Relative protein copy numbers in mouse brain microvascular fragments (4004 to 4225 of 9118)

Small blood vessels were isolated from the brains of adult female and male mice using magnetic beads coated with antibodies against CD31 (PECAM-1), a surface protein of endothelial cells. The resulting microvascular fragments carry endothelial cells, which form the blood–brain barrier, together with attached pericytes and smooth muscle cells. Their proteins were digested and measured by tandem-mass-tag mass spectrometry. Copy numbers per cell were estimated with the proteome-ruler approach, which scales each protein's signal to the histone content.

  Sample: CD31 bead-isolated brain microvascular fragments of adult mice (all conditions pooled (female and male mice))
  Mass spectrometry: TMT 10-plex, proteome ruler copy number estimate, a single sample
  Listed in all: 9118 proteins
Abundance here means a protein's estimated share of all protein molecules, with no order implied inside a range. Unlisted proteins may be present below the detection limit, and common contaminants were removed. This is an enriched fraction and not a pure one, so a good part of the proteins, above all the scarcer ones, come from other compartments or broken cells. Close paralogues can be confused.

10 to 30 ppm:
  5730455P16Rik (Protein Njmu-R1)
  9530068E07Rik (RIKEN cDNA 9530068E07 gene)
  Adissp (Adipose-secreted signaling protein)
  Ag2 (Uncharacterized protein C11orf96 homolog)
  Akap7 (A-kinase anchor protein 7 isoform gamma)
  Aldh1a2 (Retinal dehydrogenase 2)
  Alg10b (Dol-P-Glc:Glc(2)Man(9)GlcNAc(2)-PP-Dol alpha-1,2-glucosyltransferase)
  Alg9 (Alpha-1,2-mannosyltransferase ALG9)
  Alox5 (Polyunsaturated fatty acid 5-lipoxygenase)
  Ampd3 (AMP deaminase 3)
  Anapc2 (Anaphase-promoting complex subunit 2)
  Ankrd44 (Serine/threonine-protein phosphatase 6 regulatory ankyrin repeat subunit B)
  Aplp2 (Amyloid beta precursor like protein 2)
  Aqr (aquarius)
  Araf (Araf proto-oncogene, serine/threonine kinase)
  Arl6ip4 (ADP-ribosylation factor-like 6 interacting protein 4)
  Armt1 (Damage-control phosphatase ARMT1)
  Atg4b (autophagy related 4B, cysteine peptidase)
  Atpaf1 (ATP synthase mitochondrial F1 complex assembly factor 1)
  Bag6 (Large proline-rich protein BAG6)
  Bin1 (Myc box-dependent-interacting protein 1)
  C2cd2 (C2 domain-containing protein 2)
  Cactin (Splicing factor Cactin)
  Calb1 (Calbindin)
  Calhm2 (calcium homeostasis modulator family member 2)
  Casp1 (Caspase-1)
  Ccdc137 (Coiled-coil domain-containing protein 137)
  Ccdc51 (Mitochondrial potassium channel)
  Ccnk (cyclin K)
  Cd38 (ADP-ribosyl cyclase/cyclic ADP-ribose hydrolase 1)
  Cdk11b (Cyclin-dependent kinase 11B)
  Cdkal1 (Threonylcarbamoyladenosine tRNA methylthiotransferase)
  Cfap410 (Cilia- and flagella-associated protein 410)
  Chchd6 (MICOS complex subunit Mic25)
  Chkb (Choline/ethanolamine kinase)
  Chlsn (Cholesin)
  Clec1a (C-type lectin domain family 1, member a)
  Clip1 (CAP-Gly domain-containing linker protein 1)
  Cmss1 (Protein CMSS1)
  Cntn1 (Contactin-1)
  Cog2 (Conserved oligomeric Golgi complex subunit 2)
  Commd9 (COMM domain-containing protein 9)
  Coro2b (Coronin-2B)
  Cpsf4 (cleavage and polyadenylation specific factor 4)
  Cspg4 (Chondroitin sulfate proteoglycan 4)
  Ctdnep1 (CTD nuclear envelope phosphatase 1)
  Ctif (CBP80/20-dependent translation initiation factor)
  Cyp7b1 (Cytochrome P450 7B1)
  Dcaf8 (DDB1- and CUL4-associated factor 8)
  Dclk1 (doublecortin-like kinase 1)
  Dgat1 (Diacylglycerol O-acyltransferase 1)
  Dgkz (Diacylglycerol kinase zeta)
  Dhcr24 (Delta(24)-sterol reductase)
  Diablo (Diablo IAP-binding mitochondrial protein)
  Diaph2 (diaphanous related formin 2)
  Dnajc13 (DnaJ heat shock protein family (Hsp40) member C13)
  Dnajc24 (DnaJ homolog subfamily C member 24)
  Dusp3 (dual specificity phosphatase 3 (vaccinia virus phosphatase VH1-related))
  Echdc2 (enoyl Coenzyme A hydratase domain containing 2)
  Ephx3 (epoxide hydrolase 3)
  Eps8l1 (Epidermal growth factor receptor kinase substrate 8-like protein 1)
  Exog (Nuclease EXOG, mitochondrial)
  Exosc10 (Exosome complex component 10)
  Fam118a (Protein FAM118A)
  Fam171a1 (family with sequence similarity 171, member A1)
  Fam210a (Protein FAM210A)
  Fcrls (Fc receptor-like S, scavenger receptor)
  Fgb (Fibrinogen beta chain)
  Fibp (Acidic fibroblast growth factor intracellular-binding protein)
  Fn3k (Fructosamine-3-kinase)
  Fzd6 (Frizzled-6)
  Gad2 (Glutamate decarboxylase 2)
  Garre1 (granule associated Rac and RHOG effector 1)
  Gart (Trifunctional purine biosynthetic protein adenosine-3)
  Gfod1 (Glucose-fructose oxidoreductase domain-containing protein 1)
  Gga1 (ADP-ribosylation factor-binding protein GGA1)
  Ghitm (Growth hormone-inducible transmembrane protein)
  Gipc3 (PDZ domain-containing protein GIPC3)
  Glmn (Glomulin)
  Gosr2 (golgi SNAP receptor complex member 2)
  Gpx8 (Probable glutathione peroxidase 8)
  Grk6 (G protein-coupled receptor kinase 6)
  Gstt3 (Glutathione S-transferase theta-3)
  Gtf3c1 (General transcription factor 3C polypeptide 1)
  Hddc2 (5'-deoxynucleotidase HDDC2)
  Hpx (Hemopexin)
  Hs1bp3 (HCLS1-binding protein 3)
  Htatip2 (Protein HTATIP2)
  Ifih1 (Interferon-induced helicase C domain-containing protein 1)
  Ikbip (Inhibitor of nuclear factor kappa-B kinase-interacting protein)
  Irf2bpl (Probable E3 ubiquitin-protein ligase IRF2BPL)
  Itch (E3 ubiquitin-protein ligase Itchy)
  Katna1 (katanin p60 (ATPase-containing) subunit A1)
  Kdr (Vascular endothelial growth factor receptor 2)
  Kif13b (kinesin family member 13B)
  Kifbp (KIF-binding protein)
  Klc2 (kinesin light chain 2)
  Lemd3 (LEM domain containing 3)
  Lig3 (ligase III, DNA, ATP-dependent)
  Lpcat1 (Lysophosphatidylcholine acyltransferase 1)
  Lrrc75a (Leucine-rich repeat-containing protein 75A)
  Ltn1 (E3 ubiquitin-protein ligase listerin)
  Mag (Myelin-associated glycoprotein)
  Marf1 (Meiosis regulator and mRNA stability factor 1)
  Mboat2 (membrane bound O-acyltransferase domain containing 2)
  Mcat (Malonyl-CoA-acyl carrier protein transacylase, mitochondrial)
  Med4 (Mediator of RNA polymerase II transcription subunit 4)
  Mff (Mitochondrial fission factor)
  Micos13 (MICOS complex subunit MIC13)
  Mobp (Myelin-associated oligodendrocyte basic protein)
  Mphosph8 (M-phase phosphoprotein 8)
  Mprip (Myosin phosphatase Rho-interacting protein)
  Mrpl38 (Large ribosomal subunit protein mL38)
  Mrpl4 (Large ribosomal subunit protein uL4m)
  Mrpl45 (Large ribosomal subunit protein mL45)
  Mtif3 (Translation initiation factor IF-3, mitochondrial)
  Mtmr1 (Phosphatidylinositol-3-phosphate phosphatase MTMR1)
  Mustn1 (Musculoskeletal embryonic nuclear protein 1)
  Myo10 (Unconventional myosin-X)
  Ndufaf4 (NADH dehydrogenase [ubiquinone] 1 alpha subcomplex assembly factor 4)
  Nenf (Neudesin)
  Nip7 (60S ribosome subunit biogenesis protein NIP7 homolog)
  Nmd3 (60S ribosomal export protein NMD3)
  Nptx1 (Neuronal pentraxin-1)
  Nudt19 (Acyl-coenzyme A diphosphatase NUDT19)
  Olfm1 (olfactomedin 1)
  P2ry10b (purinergic receptor P2Y, G-protein coupled 10B)
  Pdp1 (pyruvate dehydrogenase phosphatase catalytic subunit 1)
  Pgap1 (GPI inositol-deacylase)
  Phactr4 (Phosphatase and actin regulator 4)
  Phf2 (Lysine-specific demethylase PHF2)
  Phospho2 (Pyridoxal phosphate phosphatase PHOSPHO2)
  Pi4k2a (Phosphatidylinositol 4-kinase type 2-alpha)
  Pigg (phosphatidylinositol glycan anchor biosynthesis, class G)
  Polr3b (DNA-directed RNA polymerase III subunit RPC2)
  Ppig (Peptidyl-prolyl cis-trans isomerase G)
  Prag1 (Inactive tyrosine-protein kinase PRAG1)
  Ptbp3 (Polypyrimidine tract-binding protein 3)
  Ptpn2 (Tyrosine-protein phosphatase non-receptor type 2)
  Ptprb (Receptor-type tyrosine-protein phosphatase beta)
  Pus7 (Pseudouridylate synthase 7 homolog)
  Rbm15b (Putative RNA-binding protein 15B)
  Rbm47 (RNA-binding protein 47)
  Rdh5 (Retinol dehydrogenase 5)
  Rfc4 (Replication factor C subunit 4)
  Rhbdf2 (Inactive rhomboid protein 2)
  Rhoj (Rho-related GTP-binding protein RhoJ)
  Ring1 (E3 ubiquitin-protein ligase RING1)
  Rnaseh2c (ribonuclease H2, subunit C)
  Rogdi (rogdi homolog)
  Rpa2 (Replication protein A 32 kDa subunit)
  Rprd2 (Regulation of nuclear pre-mRNA domain-containing protein 2)
  Rpusd3 (Mitochondrial mRNA pseudouridine synthase Rpusd3)
  Rrad (Ras-related associated with diabetes)
  Rrp1 (Ribosomal RNA processing protein 1 homolog A)
  Safb2 (Scaffold attachment factor B2)
  Samd4b (sterile alpha motif domain containing 4B)
  Samhd1 (Deoxynucleoside triphosphate triphosphohydrolase SAMHD1)
  Sarnp (SAP domain containing ribonucleoprotein)
  Sco2 (Protein SCO2 homolog, mitochondrial)
  Scrn3 (Secernin-3)
  Sdc4 (Syndecan-4)
  Serinc1 (Serine incorporator 1)
  Sin3a (Paired amphipathic helix protein Sin3a)
  Slc12a4 (Solute carrier family 12 member 4)
  Slc16a12 (Monocarboxylate transporter 12)
  Slc29a1 (Equilibrative nucleoside transporter 1)
  Slc2a8 (Solute carrier family 2, facilitated glucose transporter member 8)
  Slc40a1 (Ferroportin)
  Slc4a1ap (solute carrier family 4 (anion exchanger), member 1, adaptor protein)
  Snap47 (Synaptosomal-associated protein 47)
  Snn (Stannin)
  Snrpb (Small nuclear ribonucleoprotein-associated protein B)
  Snx7 (sorting nexin 7)
  Sptlc1 (Serine palmitoyltransferase 1)
  Srgap2 (SLIT-ROBO Rho GTPase-activating protein 2)
  Stard5 (StAR-related lipid transfer protein 5)
  Strip1 (Striatin-interacting protein 1)
  Sult1c2 (Sulfotransferase 1C2)
  Supt6h (Transcription elongation factor SPT6)
  Synpo (synaptopodin)
  Synpo2 (synaptopodin 2)
  Tango6 (Transport and Golgi organization protein 6 homolog)
  Tars2 (Threonine--tRNA ligase, mitochondrial)
  Tbc1d17 (TBC1 domain family member 17)
  Tbcd (Tubulin-specific chaperone D)
  Tceal3 (transcription elongation factor A (SII)-like 3)
  Tcof1 (Treacle protein)
  Tdp2 (Tyrosyl-DNA phosphodiesterase 2)
  Tiam1 (T cell lymphoma invasion and metastasis 1)
  Tkfc (Triokinase/FMN cyclase)
  Tlcd3a (TLC domain containing 3A)
  Tm7sf2 (transmembrane 7 superfamily member 2)
  Tmem147 (transmembrane protein 147)
  Tmem214 (Transmembrane protein 214)
  Tmem263 (Transmembrane protein 263)
  Tnip1 (TNFAIP3-interacting protein 1)
  Tnpo1 (Transportin-1)
  Tor2a (Torsin-2A)
  Trabd (TraB domain containing)
  Trim32 (E3 ubiquitin-protein ligase TRIM32)
  Trmt5 (tRNA (guanine(37)-N(1))-methyltransferase)
  Trpv4 (Transient receptor potential cation channel subfamily V member 4)
  Tubb6 (Tubulin beta-6 chain)
  Txnrd3 (thioredoxin reductase 3)
  Ube2f (NEDD8-conjugating enzyme UBE2F)
  Ube2r2 (Ubiquitin-conjugating enzyme E2 R2)
  Ubtd1 (Ubiquitin domain-containing protein 1)
  Uckl1 (Uridine-cytidine kinase-like 1)
  Ugt1a9 (UDP-glucuronosyltransferase 1A9)
  Usp3 (Ubiquitin carboxyl-terminal hydrolase 3)
  Usp47 (Ubiquitin carboxyl-terminal hydrolase 47)
  Usp9x (ubiquitin specific peptidase 9, X chromosome)
  Vps72 (Vacuolar protein sorting-associated protein 72 homolog)
  Was (Actin nucleation-promoting factor WAS)
  Wdr11 (WD repeat domain 11)
  Whr1 (Winged helix repair factor 1)
  Wipi1 (WD repeat domain phosphoinositide-interacting protein 1)
  Wtip (Wilms tumor protein 1-interacting protein)
  Xpo5 (Exportin-5)
  Yipf4 (Protein YIPF4)
  Ythdf1 (YTH domain-containing family protein 1)